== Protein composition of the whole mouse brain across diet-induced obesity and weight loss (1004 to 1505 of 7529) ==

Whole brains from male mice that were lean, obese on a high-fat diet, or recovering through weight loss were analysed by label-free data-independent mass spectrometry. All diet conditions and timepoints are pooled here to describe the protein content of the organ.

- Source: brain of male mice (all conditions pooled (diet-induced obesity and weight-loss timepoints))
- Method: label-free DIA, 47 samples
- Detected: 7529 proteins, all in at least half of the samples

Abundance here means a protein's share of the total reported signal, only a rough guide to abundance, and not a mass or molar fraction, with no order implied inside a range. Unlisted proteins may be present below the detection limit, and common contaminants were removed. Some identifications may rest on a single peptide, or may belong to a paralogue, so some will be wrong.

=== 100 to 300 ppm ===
Gene name	Protein id	Protein
Abhd12	Q99LR1	Lysophosphatidylserine lipase ABHD12
Abi2	P62484	Abl interactor 2
Abr	Q5SSL4	Active breakpoint cluster region-related protein
Acad9	Q8JZN5	Complex I assembly factor ACAD9, mitochondrial
Acot9	Q9R0X4	Acyl-coenzyme A thioesterase 9, mitochondrial
Acsf2	Q8VCW8	Medium-chain acyl-CoA ligase ACSF2, mitochondrial
Actr3b	Q641P0	Actin-related protein 3B
Adss2	P46664	Adenylosuccinate synthetase isozyme 2
Aff4	Q9ESC8	AF4/FMR2 family member 4
Ak4	Q9WUR9	Adenylate kinase 4, mitochondrial
Aldh9a1	Q9JLJ2	4-trimethylaminobutyraldehyde dehydrogenase
Ap1m1	P35585	AP-1 complex subunit mu-1
App	P12023	Amyloid-beta precursor protein
Arf6	P62331	ADP-ribosylation factor 6
Arfgap1	Q9EPJ9	ADP-ribosylation factor GTPase-activating protein 1
Arl8b	Q9CQW2	ADP-ribosylation factor-like protein 8B
Armc1	Q9D7A8	Armadillo repeat-containing protein 1
Asah1	Q9WV54	Acid ceramidase
Atp6ap1	Q9R1Q9	V-type proton ATPase subunit S1
Blmh	Q8R016	Bleomycin hydrolase
Blvra	Q9CY64	Biliverdin reductase A
Bphl	Q8R164	Serine hydrolase BPHL
Brk1	Q91VR8	Protein BRICK1
Cacybp	Q9CXW3	Calcyclin-binding protein
Cask	O70589	Peripheral plasma membrane protein CASK
Cbx1	P83917	Chromobox protein homolog 1
Cdc42ep1	Q91W92	Cdc42 effector protein 1
Cdh13	Q9WTR5	Cadherin-13
Cfl2	P45591	Cofilin-2
Chchd6	Q91VN4	MICOS complex subunit Mic25
Clasp2	Q8BRT1	CLIP-associating protein 2
Clu	Q06890	Clusterin
Cntn2	Q61330	Contactin-2
Cops2	P61202	COP9 signalosome complex subunit 2
Cops8	Q8VBV7	COP9 signalosome complex subunit 8
Coro2b	Q8BH44	Coronin-2B
Cpe	Q00493	Carboxypeptidase E
Crk	Q64010	Adapter molecule crk
Cse1l	Q9ERK4	Exportin-2
Cst3	P21460	Cystatin-C
Cstb	Q62426	Cystatin-B
Ctnna1	P26231	Catenin alpha-1
Ctnnb1	Q02248	Catenin beta-1
Cul3	Q9JLV5	Cullin-3
Dazap1	Q9JII5	DAZ-associated protein 1
Dbnl	Q62418	Drebrin-like protein
Dctn3	Q9Z0Y1	Dynactin subunit 3
Ddx39b	Q9Z1N5	Spliceosome RNA helicase Ddx39b
Dhx9	O70133	ATP-dependent RNA helicase A
Dip2b	Q3UH60	Disco-interacting protein 2 homolog B
Dlg3	P70175	Disks large homolog 3
Dnpep	Q9Z2W0	Aspartyl aminopeptidase
Dtd1	Q9DD18	D-aminoacyl-tRNA deacylase 1
Dync1li2	Q6PDL0	Cytoplasmic dynein 1 light intermediate chain 2
Eci1	P42125	Enoyl-CoA delta isomerase 1, mitochondrial
Eif2b4	Q61749	Translation initiation factor eIF2B subunit delta
Eif4b	Q8BGD9	Eukaryotic translation initiation factor 4B
Elavl1	P70372	ELAV-like protein 1
Emc3	Q99KI3	ER membrane protein complex subunit 3
Endod1	Q8C522	Endonuclease domain-containing 1 protein
Epdr1	Q99M71	Mammalian ependymin-related protein 1
Epn1	Q80VP1	Epsin-1
Erh	P84089	Enhancer of rudimentary homolog
Erlin1	Q91X78	Erlin-1
Ermn	Q5EBJ4	Ermin
Ewsr1	Q61545	RNA-binding protein EWS
Fam162a	Q9D6U8	Protein FAM162A
Farp1	F8VPU2	FERM, ARHGEF and pleckstrin domain-containing protein 1
Fbxo2	Q80UW2	F-box only protein 2
Fech	P22315	Ferrochelatase, mitochondrial
Fkbp4	P30416	Peptidyl-prolyl cis-trans isomerase FKBP4
Flot2	Q60634	Flotillin-2
G3bp2	P97379	Ras GTPase-activating protein-binding protein 2
G6pdx	Q00612	Glucose-6-phosphate 1-dehydrogenase X
Gabra1	P62812	Gamma-aminobutyric acid receptor subunit alpha-1
Gk	Q64516	Glycerol kinase
Glrx	Q9QUH0	Glutaredoxin-1
Gmps	Q3THK7	GMP synthase [glutamine-hydrolyzing]
Gnai3	Q9DC51	Guanine nucleotide-binding protein G(i) subunit alpha-3
Gng3	P63216	Guanine nucleotide-binding protein G(I)/G(S)/G(O) subunit gamma-3
Gng7	Q61016	Guanine nucleotide-binding protein G(I)/G(S)/G(O) subunit gamma-7
Gsn	P13020	Gelsolin
Gtf2i	Q9ESZ8	General transcription factor II-I
H1-2	P15864	Histone H1.2
Hacd3	Q8K2C9	Very-long-chain (3R)-3-hydroxyacyl-CoA dehydratase 3
Hagh	Q99KB8	Hydroxyacylglutathione hydrolase, mitochondrial
Has1	Q61647	Hyaluronan synthase 1
Hcn2	O88703	Potassium/sodium hyperpolarization-activated cyclic nucleotide-gated channel 2
Hdhd2	Q3UGR5	Haloacid dehalogenase-like hydrolase domain-containing protein 2
Hepacam	Q640R3	Hepatic and glial cell adhesion molecule
Hibch	Q8QZS1	3-hydroxyisobutyryl-CoA hydrolase, mitochondrial
Hint2	Q9D0S9	Adenosine 5'-monophosphoramidase HINT2
Hmgcs1	Q8JZK9	Hydroxymethylglutaryl-CoA synthase, cytoplasmic
Hsd17b12	O70503	Very-long-chain 3-oxoacyl-CoA reductase
Hyou1	Q9JKR6	Hypoxia up-regulated protein 1
Igsf21	Q7TNR6	Immunoglobulin superfamily member 21
Ilf2	Q9CXY6	Interleukin enhancer-binding factor 2
Itpa	Q9D892	Inosine triphosphate pyrophosphatase
Itpka	Q8R071	Inositol-trisphosphate 3-kinase A
Jam3	Q9D8B7	Junctional adhesion molecule C
Khdrbs1	Q60749	KH domain-containing, RNA-binding, signal transduction-associated protein 1
Kif5c	P28738	Kinesin heavy chain isoform 5C
L1cam	P11627	Neural cell adhesion molecule L1
Lgalsl	Q8VED9	Galectin-related protein
Lgi3	Q8K406	Leucine-rich repeat LGI family member 3
Lingo1	Q9D1T0	Leucine-rich repeat and immunoglobulin-like domain-containing nogo receptor-interacting protein 1
Lrpprc	Q6PB66	Leucine-rich PPR motif-containing protein, mitochondrial
Lrrc57	Q9D1G5	Leucine-rich repeat-containing protein 57
Mcu	Q3UMR5	Calcium uniporter protein, mitochondrial
Mfn2	Q80U63	Mitofusin-2
Mocs3	A2BDX3	Adenylyltransferase and sulfurtransferase MOCS3
Mpi	Q924M7	Mannose-6-phosphate isomerase
Mtarc2	Q922Q1	Mitochondrial amidoxime reducing component 2
Mtcl3	Q6NZL0	Microtubule cross-linking factor 3
Mthfd1	Q922D8	C-1-tetrahydrofolate synthase, cytoplasmic
Myh9	Q8VDD5	Myosin-9
Myo1d	Q5SYD0	Unconventional myosin-Id
Naca	P70670	Nascent polypeptide-associated complex subunit alpha, muscle-specific form
Nae1	Q8VBW6	NEDD8-activating enzyme E1 regulatory subunit
Naxd	Q9CZ42	ATP-dependent (S)-NAD(P)H-hydrate dehydratase
Nckipsd	Q9ESJ4	NCK-interacting protein with SH3 domain
Ndrg4	Q8BTG7	Protein NDRG4
Ndufa1	O35683	NADH dehydrogenase [ubiquinone] 1 alpha subcomplex subunit 1
Ndufab1	Q9CR21	Acyl carrier protein, mitochondrial
Ndufb1	P0DN34	NADH dehydrogenase [ubiquinone] 1 beta subcomplex subunit 1
Nedd8	P29595	Ubiquitin-like protein NEDD8
Nmral1	Q8K2T1	NmrA-like family domain-containing protein 1
Nnt	Q61941	NAD(P) transhydrogenase, mitochondrial
Nrn1	Q8CFV4	Neuritin
Nt5dc3	Q3UHB1	5'-nucleotidase domain-containing protein 3
Ogt	Q8CGY8	UDP-N-acetylglucosamine--peptide N-acetylglucosaminyltransferase 110 kDa subunit
Opalin	Q7M750	Opalin
P4hb	P09103	Protein disulfide-isomerase
Pa2g4	P50580	Proliferation-associated protein 2G4
Pcbd2	Q9CZL5	Pterin-4-alpha-carbinolamine dehydratase 2
Pcca	Q91ZA3	Propionyl-CoA carboxylase alpha chain, mitochondrial
Pccb	Q99MN9	Propionyl-CoA carboxylase beta chain, mitochondrial
Pdcd6ip	Q9WU78	Programmed cell death 6-interacting protein
Pde1a	Q61481	Dual specificity calcium/calmodulin-dependent 3',5'-cyclic nucleotide phosphodiesterase 1A
Pde2a	Q922S4	cGMP-dependent 3',5'-cyclic phosphodiesterase
Pex5l	Q8C437	PEX5-related protein
Pgls	Q9CQ60	6-phosphogluconolactonase
Pi4ka	E9Q3L2	Phosphatidylinositol 4-kinase alpha
Pls3	Q99K51	Plastin-3
Polr3d	Q91WD1	DNA-directed RNA polymerase III subunit RPC4
Ppp1r9b	Q6R891	Neurabin-2
Ppt1	O88531	Palmitoyl-protein thioesterase 1
Praf2	Q9JIG8	PRA1 family protein 2
Prkar2a	P12367	cAMP-dependent protein kinase type II-alpha regulatory subunit
Prkce	P16054	Protein kinase C epsilon type
Prkcsh	O08795	Glucosidase 2 subunit beta
Prps1	Q9D7G0	Ribose-phosphate pyrophosphokinase 1
Prxl2b	Q9DB60	Prostamide/prostaglandin F synthase
Psip1	Q99JF8	PC4 and SFRS1-interacting protein
Psma5	Q9Z2U1	Proteasome subunit alpha type-5
Psmb2	Q9R1P3	Proteasome subunit beta type-2
Psmb3	Q9R1P1	Proteasome subunit beta type-3
Psmb7	P70195	Proteasome subunit beta type-7
Psmc3	O88685	26S proteasome regulatory subunit 6A
Psmd13	Q9WVJ2	26S proteasome non-ATPase regulatory subunit 13
Ptma	P26350	Prothymosin alpha
Rac3	P60764	Ras-related C3 botulinum toxin substrate 3
Rad23b	P54728	UV excision repair protein RAD23 homolog B
Rap1gap2	Q5SVL6	Rap1 GTPase-activating protein 2
Rbbp9	O88851	Serine hydrolase RBBP9
Rbm14	Q8C2Q3	RNA-binding protein 14
Rhog	P84096	Rho-related GTP-binding protein RhoG
Rock2	P70336	Rho-associated protein kinase 2
Rpl10	Q6ZWV3	Large ribosomal subunit protein uL16
Rpl13a	P19253	Large ribosomal subunit protein uL13
Rpl21	O09167	Large ribosomal subunit protein eL21
Rpl24	Q8BP67	Large ribosomal subunit protein eL24
Rpl28	P41105	Large ribosomal subunit protein eL28
Rpl32	P62911	Large ribosomal subunit protein eL32
Rpl8	P62918	Large ribosomal subunit protein uL2
Rpn1	Q91YQ5	Dolichyl-diphosphooligosaccharide--protein glycosyltransferase subunit 1
Rps11	P62281	Small ribosomal subunit protein uS17
Rps12	P63323	Small ribosomal subunit protein eS12
Rps15a	P62245	Small ribosomal subunit protein uS8
Rps7	P62082	Small ribosomal subunit protein eS7
Rtcb	Q99LF4	RNA-splicing ligase RtcB homolog
Sars1	P26638	Serine--tRNA ligase, cytoplasmic
Sccpdh	Q8R127	Saccharopine dehydrogenase-like oxidoreductase
Scp2	P32020	Sterol carrier protein 2
Sdr39u1	Q5M8N4	Epimerase family protein SDR39U1
Sec22b	O08547	Vesicle-trafficking protein SEC22b
Sepsecs	Q6P6M7	O-phosphoseryl-tRNA(Sec) selenium transferase
Serpina1b	P22599	Alpha-1-antitrypsin 1-2
Serpinb6	Q60854	Serpin B6
Set	Q9EQU5	Protein SET
Sf3b3	Q921M3	Splicing factor 3B subunit 3
Sgta	Q8BJU0	Small glutamine-rich tetratricopeptide repeat-containing protein alpha
Sh3bgrl	Q9JJU8	Adapter Sh3bgrl
Slc1a4	O35874	Neutral amino acid transporter A
Slc25a1	Q8JZU2	Tricarboxylate transport protein, mitochondrial
Slc6a7	Q6PGE7	Sodium-dependent proline transporter
Smap1	Q91VZ6	Stromal membrane-associated protein 1
Sncg	Q9Z0F7	Gamma-synuclein
Snrpe	P62305	Small nuclear ribonucleoprotein E
Snx1	Q9WV80	Sorting nexin-1
Spr	Q64105	Sepiapterin reductase
Srsf4	Q8VE97	Serine/arginine-rich splicing factor 4
Stx7	O70439	Syntaxin-7
Syn3	Q8JZP2	Synapsin-3
Tars1	Q9D0R2	Threonine--tRNA ligase 1, cytoplasmic
Tas2r41	P59532	Taste receptor type 2 member 41
Tbcb	Q9D1E6	Tubulin-folding cofactor B
Tcerg1	Q8CGF7	Transcription elongation regulator 1
Tfam	P40630	Transcription factor A, mitochondrial
Timm8a1	Q9WVA2	Mitochondrial import inner membrane translocase subunit Tim8 A
Timm9	Q9WV98	Mitochondrial import inner membrane translocase subunit Tim9
Tmx2	Q9D710	Thioredoxin-related transmembrane protein 2
Tomm22	Q9CPQ3	Mitochondrial import receptor subunit TOM22 homolog
Tpd52l2	Q9CYZ2	Tumor protein D54
Tpp1	O89023	Tripeptidyl-peptidase 1
Tpt1	P63028	Translationally-controlled tumor protein
Trim2	Q9ESN6	Tripartite motif-containing protein 2
Tsn	Q62348	Translin
Tspan2	Q922J6	Tetraspanin-2
Tspan7	Q62283	Tetraspanin-7
Twf1	Q91YR1	Twinfilin-1
U2af2	P26369	Splicing factor U2AF 65 kDa subunit
Ube2k	P61087	Ubiquitin-conjugating enzyme E2 K
Ubqln2	Q9QZM0	Ubiquilin-2
Uchl3	Q9JKB1	Ubiquitin carboxyl-terminal hydrolase isozyme L3
Uevld	Q3U1V6	Ubiquitin-conjugating enzyme E2 variant 3
Ufm1	P61961	Ubiquitin-fold modifier 1
Usp14	Q9JMA1	Ubiquitin carboxyl-terminal hydrolase 14
Usp9x	P70398	Ubiquitin carboxyl-terminal hydrolase 9X
Vars1	Q9Z1Q9	Valine--tRNA ligase
Vcl	Q64727	Vinculin
Vps26a	P40336	Vacuolar protein sorting-associated protein 26A
Vps26b	Q8C0E2	Vacuolar protein sorting-associated protein 26B
Vps29	Q9QZ88	Vacuolar protein sorting-associated protein 29
Wars1	P32921	Tryptophan--tRNA ligase, cytoplasmic
Wdr37	Q8CBE3	WD repeat-containing protein 37
Yars1	Q91WQ3	Tyrosine--tRNA ligase, cytoplasmic

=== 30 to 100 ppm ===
Gene name	Protein id	Description
Abi1	Q8CBW3	Abl interactor 1
Ablim2	Q8BL65	Actin-binding LIM protein 2
Abracl	Q4KML4	Costars family protein ABRACL
Acadm	P45952	Medium-chain specific acyl-CoA dehydrogenase, mitochondrial
Acta2	P62737	Actin, aortic smooth muscle
Adam22	Q9R1V6	Disintegrin and metalloproteinase domain-containing protein 22
Adh5	P28474	Alcohol dehydrogenase class-3
Adk	P55264	Adenosine kinase
Adsl	P54822	Adenylosuccinate lyase
Aimp1	P31230	Aminoacyl tRNA synthase complex-interacting multifunctional protein 1
Akap5	D3YVF0	A-kinase anchor protein 5
Akr7a2	Q8CG76	Aflatoxin B1 aldehyde reductase member 2
Alad	P10518	Delta-aminolevulinic acid dehydratase
Aldh3a2	P47740	Aldehyde dehydrogenase family 3 member A2
Aldh3b1	Q80VQ0	Aldehyde dehydrogenase family 3 member B1
Alg2	Q9DBE8	Alpha-1,3/1,6-mannosyltransferase ALG2
Ampd2	Q9DBT5	AMP deaminase 2
Ank1	Q02357	Ankyrin-1
Ap1g1	P22892	AP-1 complex subunit gamma-1
Appl1	Q8K3H0	DCC-interacting protein 13-alpha
Aspa	Q8R3P0	Aspartoacylase
Atad3a	Q925I1	ATPase family AAA domain-containing protein 3A
Atp6ap2	Q9CYN9	Renin receptor
Bpifb9a	Q80XI7	Vomeromodulin
Bpnt1	Q9Z0S1	3'(2'),5'-bisphosphate nucleotidase 1
Brsk2	Q69Z98	Serine/threonine-protein kinase BRSK2
Btbd17	Q9DB72	BTB/POZ domain-containing protein 17
Btf3l4	Q9CQH7	Transcription factor BTF3 homolog 4
C1qc	Q02105	Complement C1q subcomponent subunit C
Ca8	P28651	Carbonic anhydrase-related protein
Cab39	Q06138	Calcium-binding protein 39
Cadm1	Q8R5M8	Cell adhesion molecule 1
Capn2	O08529	Calpain-2 catalytic subunit
Caskin1	Q6P9K8	Caskin-1
Cdh2	P15116	Cadherin-2
Cds2	Q99L43	Phosphatidate cytidylyltransferase 2
Celf2	Q9Z0H4	CUGBP Elav-like family member 2
Cenpv	Q9CXS4	Centromere protein V
Clasp1	Q80TV8	CLIP-associating protein 1
Clic4	Q9QYB1	Chloride intracellular channel protein 4
Comt	O88587	Catechol O-methyltransferase
Cops5	O35864	COP9 signalosome complex subunit 5
Cplx1	P63040	Complexin-1
Crabp1	P62965	Cellular retinoic acid-binding protein 1
Crkl	P47941	Crk-like protein
Cryz	P47199	Quinone oxidoreductase
Csnk2b	P67871	Casein kinase II subunit beta
Cspg5	Q71M36	Chondroitin sulfate proteoglycan 5
Ctnnd2	O35927	Catenin delta-2
Cul5	Q9D5V5	Cullin-5
Cyb5a	P56395	Cytochrome b5
Cyb5r1	Q9DB73	NADH-cytochrome b5 reductase 1
Cyria	Q8BHZ0	CYFIP-related Rac1 interactor A
Dab2ip	Q3UHC7	Disabled homolog 2-interacting protein
Ddah2	Q99LD8	Putative hydrolase DDAH2
Ddx1	Q91VR5	ATP-dependent RNA helicase DDX1
Ddx6	P54823	Probable ATP-dependent RNA helicase DDX6
Dhx15	O35286	ATP-dependent RNA helicase DHX15
Dnaja1	P63037	DnaJ homolog subfamily A member 1
Dnaja2	Q9QYJ0	DnaJ homolog subfamily A member 2
Dpp10	Q6NXK7	Inactive dipeptidyl peptidase 10
Dpp3	Q99KK7	Dipeptidyl peptidase 3
Dusp3	Q9D7X3	Dual specificity protein phosphatase 3
Dync1i1	O88485	Cytoplasmic dynein 1 intermediate chain 1
Echdc1	Q9D9V3	Ethylmalonyl-CoA decarboxylase
Efr3b	Q6ZQ18	Protein EFR3 homolog B
Eif1b	Q9CXU9	Eukaryotic translation initiation factor 1b
Eif2s1	Q6ZWX6	Eukaryotic translation initiation factor 2 subunit 1
Eif3c	Q8R1B4	Eukaryotic translation initiation factor 3 subunit C
Eif4a3	Q91VC3	Eukaryotic initiation factor 4A-III
Elavl3	Q60900	ELAV-like protein 3
Elavl4	Q61701	ELAV-like protein 4
Eloc	P83940	Elongin-C
Eml2	Q7TNG5	Echinoderm microtubule-associated protein-like 2
Enoph1	Q8BGB7	Enolase-phosphatase E1
Epb41	P48193	Protein 4.1
Ephx1	Q9D379	Epoxide hydrolase 1
Eps15l1	Q60902	Epidermal growth factor receptor substrate 15-like 1
Erc1	Q99MI1	ELKS/Rab6-interacting/CAST family member 1
Erlin2	Q8BFZ9	Erlin-2
Exog	Q8C163	Nuclease EXOG, mitochondrial
Ezr	P26040	Ezrin
Fah	P35505	Fumarylacetoacetase
Fahd2a	Q3TC72	Oxaloacetate tautomerase Fahd2a, mitochondrial
Fau	P62862	Ubiquitin-like FUBI-ribosomal protein eS30 fusion protein
Fdps	Q920E5	Farnesyl pyrophosphate synthase
Fgd2	Q8BY35	FYVE, RhoGEF and PH domain-containing protein 2
Fn3krp	Q8K274	Ketosamine-3-kinase
Fubp1	Q91WJ8	Far upstream element-binding protein 1
Gabarapl2	P60521	Gamma-aminobutyric acid receptor-associated protein-like 2
Gabbr2	Q80T41	Gamma-aminobutyric acid type B receptor subunit 2
Gad2	P48320	Glutamate decarboxylase 2
Gars1	Q9CZD3	Glycine--tRNA ligase
Gclm	O09172	Glutamate--cysteine ligase regulatory subunit
Gna11	P21278	Guanine nucleotide-binding protein subunit alpha-11
Gna13	P27601	Guanine nucleotide-binding protein subunit alpha-13
Gnb2	P62880	Guanine nucleotide-binding protein G(I)/G(S)/G(T) subunit beta-2
Gnpat	P98192	Dihydroxyacetone phosphate acyltransferase
Gpr158	Q8C419	Metabotropic glycine receptor
Gpx1	P11352	Glutathione peroxidase 1
Gpx4	O70325	Phospholipid hydroperoxide glutathione peroxidase GPX4
Gria1	P23818	Glutamate receptor 1
Grk2	Q99MK8	Beta-adrenergic receptor kinase 1
Grm3	Q9QYS2	Metabotropic glutamate receptor 3
H1-1	P43275	Histone H1.1
Hars1	Q61035	Histidine--tRNA ligase, cytoplasmic
Homer3	Q99JP6	Homer protein homolog 3
Hsd17b4	P51660	Peroxisomal multifunctional enzyme type 2
Huwe1	Q7TMY8	E3 ubiquitin-protein ligase HUWE1
Hycc2	Q8C729	Hyccin 2
Idh1	O88844	Isocitrate dehydrogenase [NADP] cytoplasmic
Impact	O55091	Protein IMPACT
Inpp1	P49442	Inositol polyphosphate 1-phosphatase
Ipo4	Q8VI75	Importin-4
Ipo5	Q8BKC5	Importin-5
Iqsec1	Q8R0S2	IQ motif and SEC7 domain-containing protein 1
Isyna1	Q9JHU9	Inositol-3-phosphate synthase 1
Kbtbd11	Q8BNW9	Kelch repeat and BTB domain-containing protein 11
Kcnab1	P63143	Voltage-gated potassium channel subunit beta-1
Kcnc3	Q63959	Voltage-gated potassium channel KCNC3
Kcnj10	Q9JM63	ATP-sensitive inward rectifier potassium channel 10
Kif1a	P33173	Kinesin-like protein KIF1A
Klc1	O88447	Kinesin light chain 1
Klc2	O88448	Kinesin light chain 2
Kras	P32883	GTPase KRas
Lactb	Q9EP89	Serine beta-lactamase-like protein LACTB, mitochondrial
Lamb2	Q61292	Laminin subunit beta-2
Lcp1	Q61233	Plastin-2
Macf1	Q9QXZ0	Microtubule-actin cross-linking factor 1, isoforms 1/2/3/4
Macroh2a2	Q8CCK0	Core histone macro-H2A.2
Madd	Q80U28	MAP kinase-activating death domain protein
Map7d1	A2AJI0	MAP7 domain-containing protein 1
Mat2a	Q3THS6	S-adenosylmethionine synthase isoform type-2
Mbd2	Q9Z2E1	Methyl-CpG-binding domain protein 2
Me3	Q8BMF3	NADP-dependent malic enzyme, mitochondrial
Mgll	O35678	Monoglyceride lipase
Mob4	Q6PEB6	MOB-like protein phocein
Mpp1	P70290	55 kDa erythrocyte membrane protein
mt-Co3	P00416	Cytochrome c oxidase subunit 3
Mt-Cyb	P00158	Cytochrome b
Mtdh	Q80WJ7	Protein LYRIC
Mtfp1	Q9CRB8	Mitochondrial fission process protein 1
Mthfd1l	Q3V3R1	Monofunctional C1-tetrahydrofolate synthase, mitochondrial
Mtx1	P47802	Metaxin-1
Naa15	Q80UM3	N-alpha-acetyltransferase 15, NatA auxiliary subunit
Ndufaf2	Q59J78	NADH dehydrogenase [ubiquinone] 1 alpha subcomplex assembly factor 2
Ndufb9	Q9CQJ8	NADH dehydrogenase [ubiquinone] 1 beta subcomplex subunit 9
Ndufv3	Q8BK30	NADH dehydrogenase [ubiquinone] flavoprotein 3, mitochondrial
Nfu1	Q9QZ23	NFU1 iron-sulfur cluster scaffold homolog, mitochondrial
Ngef	Q8CHT1	Ephexin-1
Nova1	Q9JKN6	RNA-binding protein Nova-1
Nptx1	Q62443	Neuronal pentraxin-1
Nrxn1	Q9CS84	Neurexin-1
Nrxn3	Q6P9K9	Neurexin-3
Nt5c	Q9JM14	5'(3')-deoxyribonucleotidase, cytosolic type
Nudt21	Q9CQF3	Cleavage and polyadenylation specificity factor subunit 5
Numbl	O08919	Numb-like protein
Obp2a	Q8K1H9	Odorant-binding protein 2a
Olfm1	O88998	Noelin
Pacsin2	Q9WVE8	Protein kinase C and casein kinase substrate in neurons protein 2
Padi2	Q08642	Protein-arginine deiminase type-2
Pclo	Q9QYX7	Protein piccolo
Pcp4l1	Q6W8Q3	Purkinje cell protein 4-like protein 1
Pcyox1	Q9CQF9	Prenylcysteine oxidase 1
Pcyt2	Q922E4	Ethanolamine-phosphate cytidylyltransferase
Pdap1	Q3UHX2	28 kDa heat- and acid-stable phosphoprotein
Pdcd5	P56812	Programmed cell death protein 5
Pde10a	Q8CA95	cAMP and cAMP-inhibited cGMP 3',5'-cyclic phosphodiesterase 10A
Pde4a	O89084	3',5'-cyclic-AMP phosphodiesterase 4A
Pdk1	Q8BFP9	[Pyruvate dehydrogenase (acetyl-transferring)] kinase isozyme 1, mitochondrial
Pdk3	Q922H2	[Pyruvate dehydrogenase (acetyl-transferring)] kinase isozyme 3, mitochondrial
Pdpr	Q7TSQ8	Pyruvate dehydrogenase phosphatase regulatory subunit, mitochondrial
Pfdn2	O70591	Prefoldin subunit 2
Phpt1	Q9DAK9	14 kDa phosphohistidine phosphatase
Pitpnb	P53811	Phosphatidylinositol transfer protein beta isoform
Plcxd3	Q8BLJ3	PI-PLC X domain-containing protein 3
Plpbp	Q9Z2Y8	Pyridoxal phosphate homeostasis protein
Por	P37040	NADPH--cytochrome P450 reductase
Ppfia3	P60469	Liprin-alpha-3
Ppm1a	P49443	Protein phosphatase 1A
Ppp1r2	Q9DCL8	Protein phosphatase inhibitor 2
Ppp2r5e	Q61151	Serine/threonine-protein phosphatase 2A 56 kDa regulatory subunit epsilon isoform
Prep	Q9QUR6	Prolyl endopeptidase
Prkca	P20444	Protein kinase C alpha type
Prmt1	Q9JIF0	Protein arginine N-methyltransferase 1
Prpf8	Q99PV0	Pre-mRNA-processing-splicing factor 8
Psmc1	P62192	26S proteasome regulatory subunit 4
Psmc5	P62196	26S proteasome regulatory subunit 8
Psmc6	P62334	26S proteasome regulatory subunit 10B
Psmd12	Q9D8W5	26S proteasome non-ATPase regulatory subunit 12
Psmd3	P14685	26S proteasome non-ATPase regulatory subunit 3
Psmd5	Q8BJY1	26S proteasome non-ATPase regulatory subunit 5
Psmd7	P26516	26S proteasome non-ATPase regulatory subunit 7
Psmd9	Q9CR00	26S proteasome non-ATPase regulatory subunit 9
Pspc1	Q8R326	Paraspeckle component 1
Ptbp2	Q91Z31	Polypyrimidine tract-binding protein 2
Pum1	Q80U78	Pumilio homolog 1
Purg	Q8R4E6	Purine-rich element-binding protein gamma
Rab5b	P61021	Ras-related protein Rab-5B
Rabggta	Q9JHK4	Geranylgeranyl transferase type-2 subunit alpha
Rap1gap	A2ALS5	Rap1 GTPase-activating protein 1
Rbbp7	Q60973	Histone-binding protein RBBP7
Rheb	Q921J2	GTP-binding protein Rheb
Rhob	P62746	Rho-related GTP-binding protein RhoB
Rhobtb2	Q91V93	Rho-related BTB domain-containing protein 2
Rhot1	Q8BG51	Mitochondrial Rho GTPase 1
Rmdn3	Q3UJU9	Regulator of microtubule dynamics protein 3
Rnh1	Q91VI7	Ribonuclease inhibitor
Rnpep	Q8VCT3	Aminopeptidase B
Rpl10a	P53026	Large ribosomal subunit protein uL1
Rpl14	Q9CR57	Large ribosomal subunit protein eL14
Rpl18a	P62717	Large ribosomal subunit protein eL20
Rpl19	P84099	Large ribosomal subunit protein eL19
Rpl23	P62830	Large ribosomal subunit protein uL14
Rpn2	Q9DBG6	Dolichyl-diphosphooligosaccharide--protein glycosyltransferase subunit 2
Rps21	Q9CQR2	Small ribosomal subunit protein eS21
Rps23	P62267	Small ribosomal subunit protein uS12
Rps5	P97461	Small ribosomal subunit protein uS7
Rufy2	Q8R4C2	RUN and FYVE domain-containing protein 2
Scai	Q8C8N2	Protein SCAI
Sec14l2	Q99J08	SEC14-like protein 2
Selenbp1	P17563	Methanethiol oxidase
Serpinb1a	Q9D154	Leukocyte elastase inhibitor A
Setd7	Q8VHL1	Histone-lysine N-methyltransferase SETD7
Sgtb	Q8VD33	Small glutamine-rich tetratricopeptide repeat-containing protein beta
Sh2d5	Q8JZW5	SH2 domain-containing protein 5
Sik3	Q6P4S6	Serine/threonine-protein kinase SIK3
Slc38a3	Q9DCP2	Sodium-coupled neutral amino acid transporter 3
Slc4a10	Q5DTL9	Sodium-driven chloride bicarbonate exchanger
Slc7a5	Q9Z127	Large neutral amino acids transporter small subunit 1
Smap2	Q7TN29	Stromal membrane-associated protein 2
Snap47	Q8R570	Synaptosomal-associated protein 47
Snrpb/Snrpn	P27048	Small nuclear ribonucleoprotein-associated protein B
Snrpg	P62309	Small nuclear ribonucleoprotein G
Snta1	Q61234	Alpha-1-syntrophin
Snx12	O70493	Sorting nexin-12
Snx3	O70492	Sorting nexin-3
Spag9	Q58A65	C-Jun-amino-terminal kinase-interacting protein 4
Srgap3	Q812A2	SLIT-ROBO Rho GTPase-activating protein 3
Srsf2	Q62093	Serine/arginine-rich splicing factor 2
Stam	P70297	Signal transducing adapter molecule 1
Sugt1	Q9CX34	Protein SGT1 homolog
Syne1	Q6ZWR6	Nesprin-1
Syt12	Q920N7	Synaptotagmin-12
Tagln2	Q9WVA4	Transgelin-2
Tecpr1	Q80VP0	Tectonin beta-propeller repeat-containing protein 1
Tex2	Q6ZPJ0	Testis-expressed protein 2
Them4	Q3UUI3	Acyl-coenzyme A thioesterase THEM4
Timm22	Q9CQ85	Mitochondrial import inner membrane translocase subunit Tim22
Timm50	Q9D880	Mitochondrial import inner membrane translocase subunit TIM50
Tmem30a	Q8VEK0	Cell cycle control protein 50A
Tmx4	Q8C0L0	Thioredoxin-related transmembrane protein 4
Tollip	Q9QZ06	Toll-interacting protein
Tomm40	Q9QYA2	Mitochondrial import receptor subunit TOM40 homolog
Tpd52	Q62393	Tumor protein D52
Tsr2	Q8C8T8	Pre-rRNA-processing protein TSR2 homolog
Tuba8	Q9JJZ2	Tubulin alpha-8 chain
Tulp1	Q9Z273	Tubby-related protein 1
Txnrd1	Q9JMH6	Thioredoxin reductase 1, cytoplasmic
Uba5	Q8VE47	Ubiquitin-like modifier-activating enzyme 5
Ube2i	P63280	SUMO-conjugating enzyme UBC9
Ubxn6	Q99PL6	UBX domain-containing protein 6
Vbp1	P61759	Prefoldin subunit 3
Yes1	Q04736	Tyrosine-protein kinase Yes
Ykt6	Q9CQW1	Synaptobrevin homolog YKT6